# Rho GTPase-activating protein 19 (ARHGAP19), Homo sapiens

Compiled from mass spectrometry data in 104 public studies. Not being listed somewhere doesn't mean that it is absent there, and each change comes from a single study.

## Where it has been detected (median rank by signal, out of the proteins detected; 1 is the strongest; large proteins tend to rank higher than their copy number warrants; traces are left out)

- MOLT-4 cells: no. 2300 of 6100 (1 study)
- JJN-3 cells: no. 2700 of 8400 (1 study)
- NCI-H929 cells: no. 2900 of 8500 (1 study)
- iPSC-derived midbrain progenitor cells: no. 2900 of 6700 (1 study)
- PANC-1 cells: no. 3300 of 7800 (1 study)
- LP-1 cells: no. 3400 of 8100 (1 study)
- OPM-2 cells: no. 3500 of 8100 (1 study)
- HEK293 Flp-In cells: no. 3700 of 8400 (1 study)
- HL-60 cells: no. 3200 of 5900 (1 study)
- Jurkat cells: no. 3700 of 7100 (10 studies, middle half 3600 to 4200)
- D283 Med cells: no. 4400 of 9600 (1 study)
- U937 cells: no. 3900 of 7300 (1 study)
- 2-cell embryo: no. 3600 of 6100 (1 study)
- K562 cells: no. 4000 of 7700 (6 studies, 2300 to 4700)
- HEK293T cells: no. 4100 of 7300 (10 studies, middle half 3500 to 4600)
- T-ALL cells: no. 4200 of 7500 (1 study)
- THP-1 cells: no. 3800 of 5900 (1 study)
- HAP1 cells: no. 4500 of 8100 (4 studies, 4100 to 5700)
- HEK293 cells: no. 4700 of 8500 (6 studies, 4000 to 6100)
- embryoid bodies: no. 5000 of 9500 (1 study)
- induced pluripotent stem cells: no. 4600 of 7900 (9 studies, middle half 4300 to 4900)
- SEM cells: no. 4700 of 8100 (1 study)
- Flp-In T-REx 293 cells: no. 4800 of 8300 (1 study)
- embryonic stem cells: no. 4800 of 8300 (2 studies, 3200 to 6400)
- germinal vesicle oocytes: no. 4100 of 6000 (1 study)
- LNCaP cells: no. 4700 of 7800 (2 studies, 4400 to 5000)
- OCI-Ly1 cells: no. 4800 of 7900 (1 study)
- HCT116 cells: no. 5300 of 9700 (2 studies, 4400 to 6300)
- iPSC-derived cardiomyocytes: no. 5100 of 8500 (2 studies, 3500 to 6700)
- Flp-In 293 cells: no. 4800 of 7700 (1 study)
- RC-K8 cells: no. 4900 of 7800 (1 study)
- KBM-7 cells: no. 5200 of 7500 (1 study)
- lymphoma cell lines: no. 5700 of 9100 (1 study)
- HMy2.C1R cells: no. 5400 of 7700 (1 study)
- MM.1S cells: no. 5700 of 8300 (1 study)
- trophectoderm-like cells: no. 5900 of 8600 (1 study)
- prostate cancer cells: no. 6500 of 9600 (1 study)
- SK-MEL-28 cells: no. 7100 of 11000 (1 study)

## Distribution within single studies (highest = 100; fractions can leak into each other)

- Jurkat cells 100, HEK293T cells 62, CAL-33 cells 16, SK-N-AS cells 14

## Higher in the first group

- primary B cells isolated from human peripheral blood and cultured; EBV infection (4 days) vs uninfected: 2.9-fold (n=3)
- primary B cells isolated from human peripheral blood and cultured; EBV infection (7 days) vs uninfected: 2.9-fold (n=3)
- crude chromatin fraction of human HEK293 cells; heat shock vs control: 3.5-fold (n=3)
- crude chromatin fraction of human HEK293 cells; heat shock followed by recovery vs control: 3.2-fold (n=3)
- human HEK293T cells; MLN4924 (2 µM, 24 h) vs DMSO: 1.5-fold (n=3)
- human HEK293T cells; MLN4924 vs DMSO in complete medium: 2.2-fold (n=4)
- human HEK293T cells; MLN4924 vs DMSO in cysteine-free medium: 2.4-fold (n=4)
- human HT-1080 cells; NCGC-6782 (1 µM, 24 h) vs DMSO: 3.3-fold (n=4)
- human IMR90 lung fibroblasts; 8 uM Bortezomib (4 h) vs untreated, proliferative cells: 2.1-fold (n=4)
- human induced pluripotent stem cells 201B7 vs human dermal fibroblasts HDF1388 in culture; iPSC 201B7 vs parental dermal fibroblasts: quantified only in iPSC (n=3)
- human KM-12 colorectal cancer cells; 100 nM CG-428 (2 h) vs DMSO: 2-fold (n=3)
- early-stage non-small cell lung cancer tumours; squamous cell carcinoma vs adenocarcinoma: 1.4-fold (n=32)
- early-stage non-small cell lung cancer tumours; large cell carcinoma vs adenocarcinoma: 1.3-fold (n=22)
- human MCF7 breast cancer cells; tamoxifen-resistant (TAMR) vs parental, both serum-starved and unstimulated: 2.6-fold (n=3)
- human PSN1 pancreatic cancer cells; JNJ-64619178 plus indisulam (96 h) vs DMSO: 1.7-fold (n=8)
- human SEM B-cell acute lymphoblastic leukemia cells carrying an auxin-inducible degron on CTCF; CTCF degradation by IAA (24 h) vs untreated: 1.3-fold (n=3)
- human SEM B-cell acute lymphoblastic leukemia cells carrying an auxin-inducible degron on CTCF; CTCF degradation by IAA (48 h) vs untreated: 1.5-fold (n=3)
- human U251 glioblastoma cells under continuous temozolomide treatment; temozolomide for 6 days vs untreated: 1.6-fold (n=5)
- human U251 glioblastoma cells under continuous temozolomide treatment; temozolomide for 10 days vs untreated: 1.8-fold (n=5)

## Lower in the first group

- human A375 melanoma cells; vemurafenib (24 h) vs untreated: quantified only in untreated (n=3)
- 10-week cortical organoids differentiated from human induced pluripotent stem cells vs human induced pluripotent stem cells (UCLiOO017-A-1 line); cortical organoids (IDMA medium) vs undifferentiated iPSCs: quantified only in iPSC (n=3)
- embryoid bodies differentiated from human H9 embryonic stem cells vs human H9 embryonic stem cells; embryoid body differentiation vs undifferentiated stem cells: 1.4-fold (n=3)
- embryoid bodies differentiated from human HS980 embryonic stem cells vs human HS980 embryonic stem cells; embryoid body differentiation vs undifferentiated stem cells: 2.7-fold (n=3)
- human HEK293T cells; chronic heat stress 39 °C for 4 days vs 37 °C, wild type: 1.9-fold (n=3)
- human HEK293T cells; chronic heat stress 39 °C for 4 days vs 37 °C, Hsp90α knockout: 1.7-fold (n=3)
- human HepG2 hepatoma cells; acetaminophen vs DMSO vehicle: 2.1-fold (n=3)
- human HepG2 hepatoma cells; diclofenac vs DMSO vehicle: 2.1-fold (n=3)
- human HT29 colorectal cancer cells; PHD2 and GSTP1 double knockout vs control: 1.8-fold (n=3)
- proliferative early-passage human IMR90 lung fibroblasts; DMAG-17 (3 days) vs untreated: quantified only in untreated (n=3)
- proliferative early-passage human IMR90 lung fibroblasts; serum starvation (0.01% FBS, 1 day) vs complete medium: quantified only in untreated (n=3)
- human IMR90 lung fibroblasts; replicative senescence vs proliferative, both treated with 8 uM Bortezomib for 4 h: 1.9-fold (n=4)
- human hiPSC-derived Ngn2-induced neurons vs human hiPSCs; Ngn2-induced neurons (18 days) vs hiPSCs: 7-fold (n=2)
- H9 human embryonic stem cells differentiating into induced neurons by NGN2 induction; day 1 vs day 0 of neuronal differentiation: 2-fold (n=2)
- H9 human embryonic stem cells differentiating into induced neurons by NGN2 induction; day 2 vs day 0 of neuronal differentiation: 2.2-fold (n=2)
- H9 human embryonic stem cells differentiating into induced neurons by NGN2 induction; day 4 vs day 0 of neuronal differentiation: 3-fold (n=2)
- H9 human embryonic stem cells differentiating into induced neurons by NGN2 induction; day 6 vs day 0 of neuronal differentiation: 2.5-fold (n=2); this study has 3 more such comparisons
- human iPSC-derived cells carrying doxycycline-inducible NGN2, cultured feeder-free; day 7 of neuronal induction vs undifferentiated iPSCs: quantified only in iPSC (n=3)
- human induced pluripotent stem cells differentiated into keratinocytes in culture; day 17 of differentiation vs day 0: 4-fold (n=5)
- human KOLF2.1J iPSCs differentiated into neurons in culture; day 10 of neuronal differentiation vs undifferentiated iPSCs: quantified only in day 0 (n=5)
- human NGN3-inducible iPSC-derived neurons (NGN3m line) differentiated in culture; day 3 vs day 0 of doxycycline-induced NGN3 differentiation: 2.2-fold (n=3)
- human NGN3-inducible iPSC-derived neurons (NGN3m line) differentiated in culture; day 5 vs day 0 of doxycycline-induced NGN3 differentiation: quantified only in Day 0 (n=3)
- human NGN3-inducible iPSC-derived neurons (NGN3m line) differentiated in culture; day 5 vs day 3 of doxycycline-induced NGN3 differentiation: quantified only in Day 3 (n=3)
- human Ff-I01 iPSCs differentiated into hepatocyte-like cells in 2D culture; day 7 of differentiation vs day 0 iPSCs: 2.4-fold (n=3)
- human Ff-I01 iPSCs differentiated into hepatocyte-like cells in 2D culture; day 9 of differentiation vs day 0 iPSCs: 2.7-fold (n=3)
- human Ff-I01 iPSCs differentiated into hepatocyte-like cells in 2D culture; day 11 of differentiation vs day 0 iPSCs: 4.8-fold (n=3)
- human Ff-I01 iPSCs differentiated into hepatocyte-like cells in 2D culture; day 13 of differentiation vs day 0 iPSCs: 9.5-fold (n=3); this study has 2 more such comparisons
- human K562 chronic myeloid leukemia cells and their imatinib-resistant derivative ImR; imatinib-resistant ImR vs parental K562, both drug-free: 2.4-fold (n=4)
- human LNCaP cells; compound T (48 h) vs DMSO: 4.7-fold (n=3)
- human MM.1S multiple myeloma cells; palbociclib (24 h) vs DMSO: 2.1-fold (n=2)
- human MM.1S multiple myeloma cells; YKL-06-102 (24 h) vs DMSO: 2-fold (n=2)
- human MM.1S multiple myeloma cells; E14 (1 µM, 18 h) vs DMSO: 2.9-fold (n=4)
- human NCI-H660 cells; compound T (48 h) vs DMSO: 1.5-fold (n=3)
- human OCI-Ly18 diffuse large B cell lymphoma cells; DOT1L inhibitor plus EZH2 inhibitor vs DMSO: 1.5-fold (n=4)
- human PANC-1 pancreatic cancer cells; RMC-7977 (24 h) vs DMSO: 2.9-fold (n=3)
- human PANC-1 pancreatic cancer cells; RMC-7977 (168 h) vs DMSO: 2.6-fold (n=3)
- human PaTu-8988T pancreatic cancer cells; 5 uM brequinar (24 h) vs DMSO: 2-fold (n=3)
- human RC-K8 lymphoma cell clones; ZNF217 knockout vs wild type: 1.5-fold (n=4)
- human SH-SY5Y neuroblastoma cells; differentiation for 10 days vs undifferentiated, wild type: quantified only in WT undifferentiated (n=3)
- human naive pluripotent stem cells differentiated in 2D culture toward trophectoderm; 2% DMSO vs N2B27 medium without DMSO: 2.1-fold

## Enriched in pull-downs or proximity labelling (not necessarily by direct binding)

- anti-IGF2BP3 or control IgG immunoprecipitates from human HCT116 cells; anti-IGF2BP3 pull-down vs control IgG, DMSO vehicle: quantified only in IGF2BP3 DMSO (n=3)
- anti-IGF2BP3 or control IgG immunoprecipitates from human HCT116 cells; anti-IGF2BP3 pull-down vs control IgG, tunicamycin: quantified only in IGF2BP3 tunicamycin (n=3)
- anti-IGF2BP3 or control IgG immunoprecipitates from human HCT116 cells; anti-IGF2BP3 pull-down with RNase wash vs control IgG, DMSO vehicle: quantified only in IGF2BP3 DMSO RNase (n=3)
- anti-FLAG pull-downs from human HEK293T cells; FLAG-SCRIB pull-down vs control pull-down: quantified only in SCRIB bait (n=9)
- streptavidin pull-downs of biotinylated proteins from human HEK293T cells expressing miniTurbo fusions; MAFG miniTurbo pull-down (DMSO) vs NLS-miniTurbo control: 23-fold (n=2)
- Af1521 macrodomain pull-downs from human HEK293T cells expressing YFP-PARP14 vs empty control-bead pull-downs from human HEK293T cells expressing YFP-PARP14; Af1521 beads vs empty beads, with wild-type PARP14 expressed: quantified only in WT Af1521 (n=5, technical repeats)
- RNA-binding protein pull-downs from human Jurkat T cells co-incubated with EVs from RBE cells; EV RNA-tagged pull-down vs control, 1 h co-incubation: 3.9-fold (n=3)

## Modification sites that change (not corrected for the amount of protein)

- S386 phosphorylation (Q14CB8): human BL-2 Burkitt lymphoma cells; 30 min anti-IgM stimulation vs unstimulated, both with DMSO solvent: 2-fold lower (n=2)
- S422 phosphorylation (Q14CB8): human DLD-1 cells; 10% serum (10 min) vs untreated: 2.1-fold higher (n=4)
- S422 phosphorylation (Q14CB8): human HaCaT cells; 10% serum (10 min) vs untreated: 2.4-fold higher (n=4)
- S422 phosphorylation (Q14CB8): human HCT116 cells; Salmonella infection (30 min) vs uninfected: 1.5-fold higher (n=3)
- S422 phosphorylation (Q14CB8): human MCF7 breast cancer cells; tamoxifen-resistant (TAMR) vs parental, both serum-starved and unstimulated: 6-fold higher (n=3)
- S422 phosphorylation (Q14CB8): human ML-1 cells; 10% serum (10 min) vs untreated: 2.3-fold higher (n=4)
- S422 phosphorylation (Q14CB8): human RPE1 epithelial cells; DYRK1B-SFB overexpression (doxycycline, 36 h) vs DYRK1B control line: 1.4-fold lower (n=2)
- S422 phosphorylation (Q14CB8): human SW-480 colorectal adenocarcinoma cells; LB-100 (4 µM, 12 h) vs untreated: 1.7-fold higher (n=4)
- S438 phosphorylation (Q14CB8): human BL-2 Burkitt lymphoma cells; 30 min anti-IgM stimulation vs unstimulated, both with DMSO solvent: 1.4-fold lower (n=2)
- S470 phosphorylation (Q14CB8): human BL-2 Burkitt lymphoma cells; 30 min anti-IgM stimulation vs unstimulated, both with DMSO solvent: 2-fold lower (n=2)
- T404 phosphorylation (Q14CB8): human BL-2 Burkitt lymphoma cells; 30 min anti-IgM stimulation vs unstimulated, both with DMSO solvent: 4.1-fold lower (n=2)
- T446 phosphorylation (Q14CB8): human BL-2 Burkitt lymphoma cells; 30 min anti-IgM stimulation vs unstimulated, both with DMSO solvent: 1.4-fold lower (n=2)
- T476 phosphorylation (Q14CB8): human HaCaT cells; 10% serum (10 min) vs untreated: 10-fold lower (n=4)